C1h19orf12 (Similar to human chromosome 19 open reading frame 12), Rattus norvegicus

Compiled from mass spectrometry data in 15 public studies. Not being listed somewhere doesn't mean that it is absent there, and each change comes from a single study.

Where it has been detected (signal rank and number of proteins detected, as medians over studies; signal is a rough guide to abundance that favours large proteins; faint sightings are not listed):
- kidney tubules: no. 1600 of 5900 (1 study)
- heart: no. 1600 of 4300 (2 studies, 1400 to 1900)
- glomerulus: no. 2900 of 6200 (1 study)
- spinal cord: no. 3000 of 6700 (2 studies, 1700 to 4300)
- liver: no. 2400 of 3700 (3 studies, 1900 to 2500)
- cerebral cortex: no. 2500 of 3900 (1 study)
- medial amygdala: no. 2800 of 4500 (1 study)
- INS-1E cells: no. 4300 of 10000 (1 study)
- nucleus accumbens: no. 3400 of 5900 (2 studies, 2900 to 3800)
- hippocampus: no. 3600 of 6700 (2 studies, 2800 to 4400)
- trigeminal ganglion: no. 3200 of 4800 (1 study)

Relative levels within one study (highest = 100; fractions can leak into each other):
- fractions of INS-1E cells: cytoplasm 100, whole 65, nucleus 15, membranes 10

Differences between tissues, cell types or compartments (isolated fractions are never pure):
- membrane fraction vs total lysate — Rattus norvegicus INS-1E cells — 7.9-fold lower (n=3)
- nucleus vs total lysate — Rattus norvegicus INS-1E cells — 4.3-fold lower (n=3)
- tubules vs glomeruli, after ex vivo perifusion — Rattus norvegicus — 4.2-fold higher (n=3)